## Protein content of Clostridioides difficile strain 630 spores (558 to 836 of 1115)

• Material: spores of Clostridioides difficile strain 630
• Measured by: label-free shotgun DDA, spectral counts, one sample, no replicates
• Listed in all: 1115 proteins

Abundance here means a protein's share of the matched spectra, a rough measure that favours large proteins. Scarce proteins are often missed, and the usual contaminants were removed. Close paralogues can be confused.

KRM00_002312 (Pyridoxal phosphate homeostasis protein) [A0A9Q7ZUD5]: 0.05%; KRQ00_000161 (S8 family peptidase) [A0A9P3YM77]: 0.05%; queA (S-adenosylmethionine:tRNA ribosyltransferase-isomerase) [A0A381KN49]: 0.05%; eutL (Ethanolamine carboxysome structural protein) [A0A069AT99]: 0.05%; ilvC (Ketol-acid reductoisomerase (NADP(+))) [A0AAN6A5D1]: 0.05%; yigZ (IMPACT domain-containing protein) [A0A031WDL2]: 0.05%; NCTC13307_00679 (Cystatin domain-containing protein) [A0A381I5Q5]: 0.05%; BN1095_620041 (UPF0237 protein BN1095_620041) [A0A031WAV4]: 0.05%; rplP (Large ribosomal subunit protein uL16) [A0A031WBT7]: 0.05%; BN1095_470119 (UPF0145 protein BN1095_470119) [A0A031WHZ6]: 0.05%; SAMEA1402366_01429 (bis(5'-nucleosyl)-tetraphosphatase (symmetrical)) [A0AB74R227]: 0.05%; BN1095_260040 (Tellurium resistance protein) [A0A031WJP9]: 0.05%; adk (Adenylate kinase) [A0A069A354]: 0.05%; rplV (Large ribosomal subunit protein uL22) [A0A031WA47]: 0.05%; SAMEA1402366_03183 (Ornithine cyclodeaminase) [A0AB74R721]: 0.05%; ytkD (8-oxo-dGTP diphosphatase YtkD) [A0A031WE52]: 0.05%; niaR (Small-molecule-binding protein) [A0AAX3H4P2]: 0.05%.
kamA (Glutamate 2,3-aminomutase) [A0A031WIJ4]: 0.05%; KRM00_001260 (ATLF-like domain-containing protein) [A0A9X8RKJ5]: 0.05%; yjjK (ABC transporter ATP-binding protein) [A0A9Q9QSA3]: 0.05%; KRQ00_003722 (Iron-containing alcohol dehydrogenase) [A0A9P3WUX8]: 0.05%; KRQ00_003723 (IclR family transcriptional regulator) [A0A9P3WTJ7]: 0.05%; KRQ00_001617 (DUF1177 domain-containing protein) [A0A9P3TXS9]: 0.05%; NCTC13307_00458 (Conjugative transposon protein) [A0A346WZY5]: 0.05%; BN1095_500002 (Putative lipoprotein) [A0A069A522]: 0.05%; bipA (Large ribosomal subunit assembly factor BipA) [A0A031WIR3]: 0.05%; BN1095_20212 (Glycosyl transferase family protein) [A0A031WGB7]: 0.05%; SAMEA1710456_02638 (ABC transporter multidrug-family ATP-binding/permease) [A0AAX3H2C3]: 0.05%; rplF (Large ribosomal subunit protein uL6) [A0A031WA41]: 0.05%; BN1096_510005 (Putative phage protein) [A0A031W9Z6]: 0.05%; pepF1_1 (Oligopeptidase F) [A0AB74R276]: 0.05%; gmr_17 (Diguanylate kinase signaling protein) [A0AB74QG46]: 0.05%; frmB (Esterase) [A0AAX3H1Z7]: 0.05%; terD_1 (Tellurium resistance protein) [A0AAX3GW52]: 0.05%.
SAMEA1710456_00172 (Peptidase, M20A family) [A0AAX3GUU0]: 0.05%; cysL_1 (CysJI operon transcriptional activator) [A0A9Q7SXM5]: 0.05%; tilS (tRNA(Ile)-lysidine synthase) [A0AAX3H039]: 0.05%; trxB_2 (Thioredoxin-disulfide reductase) [A0AAX3H2Q9]: 0.05%; paiA (Acetyltransferase, GNAT family) [A0A069A230]: 0.05%; NCTC13307_05009 (NADP-dependent 7-alpha-hydroxysteroid dehydrogenase) [A0A381KMU1]: 0.05%; pdaA (Delta-lactam-biosynthetic de-N-acetylase) [A0A031WG61]: 0.05%; pleC (histidine kinase) [A0A069ACZ6]: 0.05%; BN1096_520397 (Putative phosphohexomutase) [A0A069AGY7]: 0.05%; nusB (Transcription antitermination protein NusB) [A0A069AS77]: 0.05%; A0A381ICE1 (ABC transporter substrate-binding protein): 0.05%; BN1095_680017 (Patatin-like phospholipase) [A0A031WAB0]: 0.05%; dmsB_2 (Oxidoreductase, Fe-S subunit) [A0AAX3H3Z4]: 0.044%; crt2 (short-chain-enoyl-CoA hydratase) [A0AAX3GWJ4]: 0.044%; BN1095_1300047 (DUF1847 domain-containing protein) [A0A069AN49]: 0.044%; KRQ00_002387 (TldD/PmbA family protein) [A0A9P3TYR6]: 0.044%; KRQ00_000821 (HAD family hydrolase) [A0A9P3TTR6]: 0.044%.
iolS_1 (2,5-diketo-D-gluconate reductase A) [A0A6N2ZS33]: 0.044%; hydN_2 (Electron transport protein) [A0A381KLU0]: 0.044%; BN1095_20013 (Rhamnogalacturonase A/B/Epimerase-like pectate lyase domain-containing protein) [A0A069AKR5]: 0.044%; prdB (D-proline reductase (Dithiol) protein PrdB) [A0A9P4D9P8]: 0.044%; tldD (Putative regulatory protease) [A0A069AJR4]: 0.044%; KRQ00_000329 (Alpha/beta hydrolase) [A0A9P3YLA2]: 0.044%; ndoA (mRNA interferase) [A0A381KL23]: 0.044%; ispH (4-hydroxy-3-methylbut-2-enyl diphosphate reductase) [A0AB74QYP8]: 0.044%; rpsK (Small ribosomal subunit protein uS11) [A0A031WBS4]: 0.044%; adhE_2 (Aldehyde-alcohol dehydrogenase) [A0AAX3H0K2]: 0.044%; rebM (Methyltransferase) [A0AB74QB98]: 0.044%; pfo (Pyruvate:ferredoxin oxidoreductase) [A0AAX3GYE8]: 0.044%; BN1095_460046 (Putative exported protein) [A0A031WH71]: 0.044%; SAMEA1402366_02672 (Lipoprotein) [A0AB74R5P3]: 0.044%; murG (UDP-N-acetylglucosamine--N-acetylmuramyl-(pentapeptide) pyrophosphoryl-undecaprenol N-acetylglucosamine transferase) [A0A031WAP5]: 0.044%; ftnA (Ferritin) [A0A031WIP7]: 0.044%; yqgN (5-formyltetrahydrofolate cyclo-ligase) [A0A9P4D9I2]: 0.044%.
SAMEA1710456_01581 (D-isomer specific 2-hydroxyacid dehydrogenase) [A0AAX3GZ51]: 0.044%; cbiO1 (ABC transporter cobalt-specific ATP-binding protein) [A0AAX3H6N3]: 0.044%; BN1095_330295 (Uncharacterized protein) [A0A031WJ74]: 0.044%; infC (Translation initiation factor IF-3) [A0A9P3YUK4]: 0.044%; frr (Ribosome-recycling factor) [A0A031WIJ6]: 0.044%; KRQ00_003218 (ABC transporter substrate-binding protein) [A0A9P4DAN7]: 0.044%; bglH (6-phospho-beta-glucosidase) [A0A069AFY8]: 0.044%; BN1095_330176 (ABC transporter ATP-binding protein) [A0A069AME6]: 0.044%; ltaA (Low specificity L-threonine aldolase) [A0A346V4G5]: 0.044%; gmk (Guanylate kinase) [A0AAX3GYC7]: 0.044%; pyrK_3 (Dihydroorotate dehydrogenase B (NAD(+)), electron transfer subunit) [A0A9Q8EA87]: 0.044%; exoA (Exodeoxyribonuclease) [A0A9Q7ZWD1]: 0.044%; NCTC13307_02428 (Conjugative transposon DNA recombination protein) [A0A381IBZ0]: 0.044%; BN1095_530030 (MBL fold metallo-hydrolase) [A0A069A4X7]: 0.044%; manA (mannose-6-phosphate isomerase) [A0A9P3TU97]: 0.044%; KRQ00_001564 (Methylenetetrahydrofolate reductase C-terminal domain-containing protein) [A0A9P3TVM5]: 0.044%; KRQ00_002553 (Stage 0 sporulation protein A homolog) [A0A9P3U1I3]: 0.044%.
era (GTPase Era) [A0A9P3YME3]: 0.044%; KRQ00_001112 (ABC transporter ATP-binding protein) [A0A9P3YPX4]: 0.044%; mgsA (Methylglyoxal synthase) [A0A031WGR0]: 0.044%; BN1096_630041 (Site-specific recombinase, resolvase family) [A0A069AA79]: 0.044%; BN1095_210097 (TIGR00299 family protein) [A0A069APS5]: 0.044%; cspC (S8 family peptidase) [A0A031WJ37]: 0.044%; qseF_3 (PTS operon transcription antiterminator) [A0AB74R651]: 0.044%; BN1095_480039 (Uncharacterized protein) [A0A031WDP1]: 0.044%; rplS (Large ribosomal subunit protein bL19) [A0A031WDB1]: 0.044%; proC (Pyrroline-5-carboxylate reductase) [A0A031WCW3]: 0.044%; gltC_3 (HTH-type transcriptional regulator gltC) [A0A031WCV0]: 0.044%; BN1095_620054 (DegV domain-containing protein SAV1425) [A0A031WBH6]: 0.044%; lysA (Diaminopimelate decarboxylase) [A0A031W962]: 0.044%; ligA (DNA ligase) [A0A031WCM6]: 0.044%; treR (GntR family transcriptional regulator) [A0AB74R4I7]: 0.044%; rph (Multifunctional fusion protein) [A0AB74R1I3]: 0.044%; SAMEA1402366_00179 (Acetyltransferase) [A0AB74QZD2]: 0.044%.
SAMEA1402399_00938 (ATPase) [A0AB74QAF0]: 0.044%; sigG (RNA polymerase sigma factor) [A0A031WAX3]: 0.044%; SAMEA1710456_01441 (Alkaline shock protein) [A0AAX3GYT6]: 0.044%; yfkM (DJ-1/PfpI family protein) [A0A069AWV8]: 0.038%; NCTC13307_02393 (Uncharacterized conserved protein) [A0A381ICA5]: 0.038%; NCTC13307_01337 (Sodium/glutamate symporter) [A0A381I8C5]: 0.038%; hisS (Histidine--tRNA ligase) [A0A160WI03]: 0.038%; pflA (Pyruvate formate-lyase-activating enzyme) [A0A069AZ52]: 0.038%; glpQ (Glycerophosphoryl diester phosphodiesterase) [A0A069AVM0]: 0.038%; rplX (Large ribosomal subunit protein uL24) [A0A069AWF1]: 0.038%; BN1095_310110 (Putative methyltransferase, type 11 family) [A0A069AM68]: 0.038%; kdpE (Stage 0 sporulation protein A homolog) [A0A069ATC8]: 0.038%; tmk (Thymidylate kinase) [A0A9P3WTM1]: 0.038%; KRQ00_001700 (6-phospho-alpha-glucosidase) [A0A9P3TVV2]: 0.038%; KRQ00_002689 (Diguanylate cyclase) [A0A9P4DAF1]: 0.038%; fabZ (3-hydroxyacyl-[acyl-carrier-protein] dehydratase FabZ) [A0A9P3WUT8]: 0.038%; SAMEA1402366_01523 (Uncharacterized protein) [A0AB74R2F5]: 0.038%.
yvyD (Ribosome hibernation promoting factor) [A0A031WGU3]: 0.038%; sip (Signal peptidase I) [A0A031W9H6]: 0.038%; rlmN_2 (Probable dual-specificity RNA methyltransferase RlmN) [A0AB74R2B5]: 0.038%; cggR (SorC family transcriptional regulator) [A0AAX3GYN4]: 0.038%; KRQ00_000045 (Phage-related deoxycytidylate deaminase) [A0A9P4D7P0]: 0.038%; KRM00_003283 (Glycine/sarcosine/betaine reductase complex selenoprotein A) [A0A9P3YNF5]: 0.038%; KRQ00_003687 (Spore coat protein CotJB) [A0A9P3U265]: 0.038%; NCTC13307_01888 (Transcriptional regulator) [A0A381I8P2]: 0.038%; BN1095_790035 (Zinc ribbon domain-containing protein) [A0A031WCV8]: 0.038%; dapA_3 (Dihydrodipicolinate synthase) [A0A381KM11]: 0.038%; SAMEA1402366_03686 (Hydrolase) [A0AB74R8M2]: 0.038%; eutB (Ethanolamine ammonia-lyase large subunit) [A0AB74QZS0]: 0.038%; KRQ00_000557 (Alkaline phosphatase-like protein) [A0A9P3YLP5]: 0.038%; nifA_2 (Sigma54-dependent transcriptional regulator) [A0AAX3H4U4]: 0.038%; hisH (Imidazole glycerol phosphate synthase subunit HisH) [A0AAX3GWM1]: 0.038%; cysK_1 (cysteine synthase) [A0A9Q9TT00]: 0.038%; cvfB (Conserved virulence factor B) [A0A9Q9QT31]: 0.038%.
KRM00_000531 (NAD(P)H-dependent oxidoreductase) [A0A9Q9QS96]: 0.038%; ribD (Riboflavin biosynthesis protein RibD) [A0A9P4D918]: 0.038%; KRQ00_000443 (Gfo/Idh/MocA family oxidoreductase) [A0A9P4D8B5]: 0.038%; KRQ00_003423 (Lipoate--protein ligase family protein) [A0A9P3YU13]: 0.038%; KRQ00_002672 (Epoxyqueuosine reductase) [A0A9P3YSL1]: 0.038%; pxpB (5-oxoprolinase subunit PxpB) [A0A9P3YME1]: 0.038%; KRQ00_000484 (Peptidylprolyl isomerase) [A0A9P3YMC0]: 0.038%; BN1095_20012 (Rhamnogalacturonase A/B/Epimerase-like pectate lyase domain-containing protein) [A0A069ADN8]: 0.038%; groES (Co-chaperonin GroES) [Q9KKF1]: 0.038%; coaX (Type III pantothenate kinase) [A0A031WGK0]: 0.038%; gloB (Hydroxyacylglutathione hydrolase) [A0A6N3H961]: 0.038%; glpR_3 (DeoR family transcriptional regulator) [A0A381KLX2]: 0.038%; cst2_1 (CRISPR-associated protein Cas7/Cst2/DevR, subtype I-B/TNEAP) [A0A381ID72]: 0.038%; smc (Chromosome partition protein Smc) [A0A381I9X3]: 0.038%; metQ_1 (D-methionine ABC transporter substrate-binding protein) [A0A381I9V6]: 0.038%; NCTC13307_00186 (Transmembrane sulfatase-domain protein) [A0A381I5Q9]: 0.038%; NCTC13307_00494 (NUDIX hydrolase) [A0A381I5P5]: 0.038%.
pyrDB (Dihydroorotate dehydrogenase) [A0A381I562]: 0.038%; mraW (Ribosomal RNA small subunit methyltransferase H) [A0A069ATJ4]: 0.038%; rpsL (Small ribosomal subunit protein uS12) [A0A069AMB0]: 0.038%; dxr (1-deoxy-D-xylulose 5-phosphate reductoisomerase) [A0A069AGQ1]: 0.038%; BN1095_440023 (P-type Ca(2+) transporter) [A0A069ADJ3]: 0.038%; apeB (M18 family aminopeptidase) [A0A069A5Z9]: 0.038%; BN1095_140003 (Uncharacterized protein) [A0A069A5E4]: 0.038%; sufB (FeS cluster assembly protein sufB) [A0A031WG30]: 0.038%; miaB (tRNA-2-methylthio-N(6)-dimethylallyladenosine synthase) [A0A031WFS9]: 0.038%; yyaC (Spore protease YyaC) [A0A031WCT5]: 0.038%; mshA (Glycosyltransferase) [A0A031WEP2]: 0.038%; rpsG (Small ribosomal subunit protein uS7) [A0A031WC55]: 0.038%; rlmD (23S rRNA (Uracil(1939)-C(5))-methyltransferase RlmD) [A0A9P4DA28]: 0.038%; NCTC13307_04699 (Uncharacterized protein) [A0A381KP57]: 0.038%; rlmI (SAM-dependent methyltransferase) [A0A031WFG7]: 0.038%; KRQ00_000524 (DegV family protein) [A0A9P3TT37]: 0.038%; glcK (Glucokinase) [A0A9X8RIG2]: 0.038%.
nrdR (Transcriptional repressor NrdR) [A0A9P3U0G6]: 0.038%; pcrA_1 (DNA 3'-5' helicase) [A0AB74R6T7]: 0.038%; SAMEA1402366_02742 (Metallo-beta-lactamase superfamily protein) [A0AB74R5W7]: 0.038%; recG (ATP-dependent DNA helicase RecG) [A0AB74R285]: 0.038%; grdD (Glycine reductase complex component C subunit alpha (Protein PC alpha)) [A0AAX3GYI3]: 0.038%; aglB (Glycoside hydrolase, family 4) [A0AAX3GXB8]: 0.038%; thiI (Probable tRNA sulfurtransferase) [A0AAN5VR08]: 0.038%; degV (DegV family protein) [A0AB74R710]: 0.038%; KRM00_001385 (Acyl-CoA thioesterase/BAAT N-terminal domain-containing protein) [A0A9X8WPG3]: 0.038%; KRM00_002565 (Amidohydrolase) [A0AAN6A6F8]: 0.038%; KRM00_000130 (Fic family protein) [A0A9X8RHZ8]: 0.038%; KRM00_003852 (Ribosome recycling factor) [A0A9Q8ECC5]: 0.038%; KRQ00_002748 (Diguanylate cyclase) [A0A9P3WS01]: 0.038%; BN1096_510004 (Putative phage protein) [A0A031WB48]: 0.038%; KRQ00_000388 (ROK family protein) [A0A9Q7WS58]: 0.038%; KRM00_000827 (S41 family peptidase) [A0A9P4D9Y7]: 0.038%; KRQ00_003721 (SH3 domain-containing protein) [A0A9P3YSG4]: 0.038%.
KRQ00_000209 (DUF4003 domain-containing protein) [A0A9P3YL29]: 0.038%; apu (Alpha-amylase/pullulanase) [A0A9X8RH80]: 0.038%; spoIIAA (Anti-sigma F factor antagonist) [A0A031WD71]: 0.031%; ldh (L-lactate dehydrogenase) [A0A031WJB9]: 0.031%; fumB (Fe-S-containing hydro-lyase) [A0A031WG84]: 0.031%; yajC (Preprotein translocase subunit YajC) [A0A031WE82]: 0.031%; atpB (V-type ATP synthase beta chain) [A0A031WDT8]: 0.031%; rpsS (Small ribosomal subunit protein uS19) [A0A031W9P7]: 0.031%; sapB_2 (Magnesium transport ATPase, MgtC/SapB family) [A0A031WCX1]: 0.031%; hndA (Iron-only hydrogenase,electron-transferring subunit HymA-like) [A0A031WC25]: 0.031%; rplN (Large ribosomal subunit protein uL14) [A0A031WA45]: 0.031%; cwlD (Germination-specific N-acetylmuramoyl-L-alanine amidase) [A0A069AWH4]: 0.031%; SAMEA1402366_03748 (Transcriptional regulator) [A0AB74R8L0]: 0.031%; tsaC (Threonylcarbamoyl-AMP synthase) [A0A069AGG6]: 0.031%; KRQ00_000115 (Class I SAM-dependent methyltransferase) [A0A9P3TXT8]: 0.031%; leuB_2 (3-isopropylmalate dehydrogenase) [A0A381I741]: 0.031%; srlEa (PTS system sorbitol-specific transporter subunit IIB) [A0AAX3H086]: 0.031%.
acsD_1 (Acetyl-CoA decarbonylase/synthase complex subunit delta) [A0A381I6Q4]: 0.031%; sbcD_2 (Nuclease subunit D) [A0A381I784]: 0.031%; mcsA (Activator of protein kinase McsB) [A0A031WDZ8]: 0.031%; asp (Alkaline shock protein) [A0A031WIH3]: 0.031%; icaA_3 (Glucosyl-3-phosphoglycerate synthase) [A0A381I9S4]: 0.031%; KRQ00_001733 (PTS sugar transporter subunit IIB) [A0A9P4D9A8]: 0.031%; ybaK_1 (Oligonucleotide binding protein) [A0AB74R6T2]: 0.031%; ogt2 (methylated-DNA--[protein]-cysteine S-methyltransferase) [A0AB74QAJ1]: 0.031%; lldD_1 (L-lactate oxidase) [A0AB74Q7W0]: 0.031%; SAMEA1402399_00620 (Uncharacterized protein) [A0AB74Q7K4]: 0.031%; fer (Iron-sulfur protein) [A0AAX3GX73]: 0.031%; NCTC13307_02849 (Patatin-like phospholipase) [A0A381IC97]: 0.031%; ffh (Signal recognition particle protein) [A0AAX3GW56]: 0.031%; KRM00_001662 (Radical SAM protein) [A0AAN5VKU2]: 0.031%; abgB_1 (Aminobenzoyl-glutamate utilization protein B) [A0A9X8WPP1]: 0.031%; KRM00_000506 (Staygreen protein) [A0A9X8RKB3]: 0.031%; puuR_5 (Cupin domain-containing protein) [A0A9Q9QNZ3]: 0.031%.
KRM00_000842 (Aldose 1-epimerase) [A0A9P4D9Z2]: 0.031%; pgeF (Purine nucleoside phosphorylase) [A0A9P3U038]: 0.031%; KRQ00_003095 (Cytosine permease) [A0A9P3TZ41]: 0.031%; mutL (DNA mismatch repair protein MutL) [A0AB74Q943]: 0.031%; rplM (Large ribosomal subunit protein uL13) [A0A381KPJ3]: 0.031%; yvcJ (GlmZ(SRNA)-inactivating NTPase) [A0AB74R184]: 0.031%; BN1095_790017 (L-lactate oxidase) [A0A069A597]: 0.031%; radA (DNA repair protein RadA) [A0AAX3H3G8]: 0.031%; lytC_6 (N-acetylmuramoyl-L-alanine amidase,autolysin) [A0A069AIN2]: 0.031%; BN1095_440094 (Magnesium transporter MgtE) [A0A069AAB5]: 0.031%; uppS (Isoprenyl transferase) [A0A069A9G4]: 0.031%; ydbD_2 (Manganese catalase) [A0A069A865]: 0.031%; add (Adenosine deaminase) [A0A069A7S0]: 0.031%; BN1095_470138 (Uncharacterized protein) [A0A031WJ05]: 0.031%; abfD (4-hydroxybutyryl-CoA dehydratase/vinylacetyl-CoA-Delta-isomerase) [A0A031WIT5]: 0.031%; phoR_12 (histidine kinase) [A0A031WIC6]: 0.031%; lptB_1 (ABC transporter ATP-binding protein) [A0A031WHW7]: 0.031%.
kdgR_1 (Glycerol operon regulatory protein) [A0A031WH31]: 0.031%; obgE (GTPase Obg) [A0A031WG93]: 0.031%; BN1095_340104 (Uncharacterized protein) [A0A031WFX4]: 0.031%; murI (Glutamate racemase) [A0A031WF02]: 0.031%; mutT (8-oxo-dGTP diphosphatase) [A0A031WE70]: 0.031%; licT_6 (PRD domain-containing protein) [A0A031WCX3]: 0.031%; BN1096_520035 (EAL domain-containing protein) [A0A031WCT6]: 0.031%; dacA (serine-type D-Ala-D-Ala carboxypeptidase) [A0AAX3H0M3]: 0.031%; ysxC (Probable GTP-binding protein EngB) [A0A031WCE3]: 0.031%; sspB (Alpha/beta-type small acid-soluble spore protein) [A0A069ASS9]: 0.031%; KRQ00_001613 (LacI family DNA-binding transcriptional regulator) [A0A9P3TZX8]: 0.031%; KRQ00_003051 (Cell wall-binding protein Cwp7) [A0A9P3U0N1]: 0.031%; ybbH_1 (RpiR family transcriptional regulator) [A0A031W966]: 0.031%; rplR (Large ribosomal subunit protein uL18) [A0A031WAN1]: 0.031%; ypdB (Stage 0 sporulation protein A homolog) [A0A031WBG5]: 0.031%; scrR (Sucrose operon repressor) [A0A069AAF2]: 0.031%; rnhA (Ribonuclease H) [A0A031WGV4]: 0.031%.
cbiH (Cobalt-precorrin-3B C(17)-methyltransferase) [A0A069AQZ0]: 0.031%; thiM (Hydroxyethylthiazole kinase) [A0A9P3WWK5]: 0.031%; KRM00_003140 (Citrate lyase beta subunit) [A0A9Q8ECI5]: 0.031%; KRM00_001797 (VWA containing CoxE family protein) [A0AAJ5NVB3]: 0.031%; glgP (Alpha-1,4 glucan phosphorylase) [A0A069B0N8]: 0.031%; dnaG (DNA primase) [A0AAX3GX02]: 0.031%; yfcE (Phosphoesterase) [A0AAX3GXL1]: 0.031%; rnfG (Ion-translocating oxidoreductase complex subunit G) [A0AAX3GZN8]: 0.031%; nadE (NH(3)-dependent NAD(+) synthetase) [A0AAX3H0A0]: 0.031%; SAMEA1710456_02131 (Radical SAM domain-containing protein) [A0AAX3H0H9]: 0.031%; glyA_1 (2-methylserine hydroxymethyltransferase) [A0A9X8WQK9]: 0.031%; KRQ00_000421 (Transcription antiterminator) [A0A9P3YMC2]: 0.031%; KRQ00_000119 (Kinase) [A0A9P3YLL6]: 0.031%; KRQ00_000203 (Cell shape-determining protein) [A0A9P3YMK9]: 0.031%; KRQ00_000125 (Methionine gamma-lyase family protein) [A0A9P3U0Y2]: 0.031%; NCTC13307_04834 (Bypass of forespore C C-terminal domain-containing protein) [A0A381KMC2]: 0.031%; sdaB (L-serine dehydratase) [A0A161KSB2]: 0.031%.
hpsN (Histidinol dehydrogenase) [A0A381I9Y9]: 0.031%; NCTC13307_02515 (Amino acid-binding ACT domain-containing protein) [A0A381IAC3]: 0.031%; PDLFYP43_02707 (Copper transporter) [A0A6N3CE73]: 0.031%; KRM00_000568 (GerMN domain-containing protein) [A0A381KLK0]: 0.031%; NCTC13307_03780 (DUF4116 domain-containing protein) [A0A381KJ28]: 0.031%; PDLFYP43_01753 (CRISPR-associated protein (Cas_CXXC_CXXC)) [A0A6N2YWR5]: 0.031%; hisK_2 (Histidinol-phosphatase) [A0A6N3BRY9]: 0.031%.